**Oligopeptidase A (prlC), Pseudomonas aeruginosa**

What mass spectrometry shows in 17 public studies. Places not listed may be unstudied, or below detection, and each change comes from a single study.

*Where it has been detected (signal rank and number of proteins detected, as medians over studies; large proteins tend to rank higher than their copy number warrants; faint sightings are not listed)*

cultured cells (Pseudomonas aeruginosa with Pseudomonas phage phiKZ) [#270 of 3000 (2 studies, 260 to 290)]
cultured cells (Pseudomonas aeruginosa with Pseudomonas phage WCHPA-P1) [#330 of 3400 (1 study)]
pellicle biofilm [#270 of 1800 (1 study)]
cultured cells [#370 of 2800 (14 studies, middle half 300 to 600)]
intracellular in epithelial cells (Pseudomonas aeruginosa with Homo sapiens) [#1200 of 4200 (1 study)]

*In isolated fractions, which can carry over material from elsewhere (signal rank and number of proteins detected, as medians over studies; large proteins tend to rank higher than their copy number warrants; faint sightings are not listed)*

cultured cells, soluble fraction [#540 of 2200 (1 study)]

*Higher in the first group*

nutrient-replete growth vs 48 h nitrogen starvation — Pseudomonas aeruginosa UCBPP-PA14 cells in MOPS minimal medium — 1.9-fold (n=4)

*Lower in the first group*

carbenicillin (4 h) vs untreated 4 h control — Pseudomonas aeruginosa clinical isolate LESB58 grown in cation-adjusted Mueller-Hinton broth — 1.8-fold (n=4)